## Sus scrofa RPS15A – 40S ribosomal protein S15a

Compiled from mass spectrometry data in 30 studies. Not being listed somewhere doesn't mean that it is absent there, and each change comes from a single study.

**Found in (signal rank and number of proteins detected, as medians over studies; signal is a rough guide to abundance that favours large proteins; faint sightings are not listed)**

* pancreatic ductal organoids — #150 of 8300 (1 study)
* pancreas — #180 of 6500 (2 studies, 45 to 320)
* stomach fundus — #270 of 2400 (1 study)
* jejunum — #360 of 3500 (1 study)
* jejunum (Sus scrofa domesticus with Porcine epidemic diarrhea virus) — #220 of 1300 (1 study)
* longissimus dorsi muscle — #460 of 5100 (1 study)
* lung — #370 of 2800 (2 studies, 150 to 590)
* anterior pituitary cells — #610 of 6400 (1 study)
* jejunum — #280 of 1300 (1 study)
* kidney — #450 of 3300 (1 study)
* liver — #490 of 3700 (2 studies, 250 to 730)
* duodenum — #480 of 3500 (1 study)
* IPEC-J2 cells (Sus scrofa with Salmonella enterica) — #380 of 2100 (1 study)
* articular cartilage — #190 of 520 (1 study)
* pituitary gland — #730 of 6400 (1 study)
* airway leukocytes — #490 of 2400 (1 study)
* breast — #470 of 2200 (1 study)
* ileum — #590 of 3300 (1 study)
* distal colon — #590 of 3200 (1 study)
* cecum — #700 of 3500 (1 study)
* lung — #820 of 4200 (2 studies, 360 to 1300)
* lung lower lobe — #720 of 3200 (1 study)
* stomach pylorus — #730 of 3000 (1 study)
* proximal colon — #780 of 3500 (1 study)
* IPEC-J2 cells — #620 of 2000 (1 study)
* lung upper lobe — #740 of 2900 (1 study)
* heart left ventricle — #820 of 3500 (1 study)
* heart — #690 of 2400 (1 study)
* skeletal muscle — #830 of 3000 (1 study)
* glomerulus — #730 of 1400 (1 study)
* endometrium — #1500 of 5100 (1 study)
* caudate nucleus — #1600 of 5100 (1 study)
* cerebral cortex — #1700 of 4600 (1 study)
* artery — #1200 of 2100 (1 study)
* granulosa cells — #1900 of 3100 (1 study)

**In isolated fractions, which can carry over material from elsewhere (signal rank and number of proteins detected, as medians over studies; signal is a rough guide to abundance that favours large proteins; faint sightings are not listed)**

* small intestine, decellularized extracellular matrix — #120 of 730 (1 study)
* small intestine, extracellular matrix — #130 of 700 (1 study)
* gastric parietal cells, tubulovesicles — #310 of 2400 (1 study)
* liver, microsomes — #330 of 1800 (1 study)
* gastric parietal cells, stimulation-associated vesicles — #450 of 2400 (1 study)
* liver, microsomes — #430 of 1600 (1 study)

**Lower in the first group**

* 6 months vs 0 months old, large-body Lijiang pigs [longissimus dorsi muscle of large-body Lijiang pigs]: 1.5x (n=3)